== Sus scrofa NIPSNAP1 – Nipsnap homolog 1 ==

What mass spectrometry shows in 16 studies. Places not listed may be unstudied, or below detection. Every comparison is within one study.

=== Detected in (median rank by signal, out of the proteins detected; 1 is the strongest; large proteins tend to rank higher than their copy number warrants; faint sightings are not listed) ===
liver | #210 of 3700 (2 studies, 210 to 220)
caudate nucleus | #490 of 5100 (1 study)
cerebral cortex | #610 of 4600 (1 study)
kidney | #570 of 3300 (1 study)
pituitary gland | #1400 of 6400 (1 study)
pancreatic ductal organoids | #1900 of 8300 (1 study)
pancreas | #1700 of 6500 (2 studies, 1000 to 2400)
sperm | #880 of 1500 (2 studies, 780 to 980)
anterior pituitary cells | #2000 of 6400 (1 study)
granulosa cells | #1500 of 3100 (1 study)
peripheral blood mononuclear cells | #1600 of 2800 (1 study)
ileum | #1800 of 3300 (1 study)
artery | #1500 of 2100 (1 study)
duodenum | #2400 of 3500 (1 study)

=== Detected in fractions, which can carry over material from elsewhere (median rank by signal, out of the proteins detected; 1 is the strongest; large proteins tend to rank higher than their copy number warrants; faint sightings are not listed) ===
liver, microsomes | #420 of 1800 (1 study)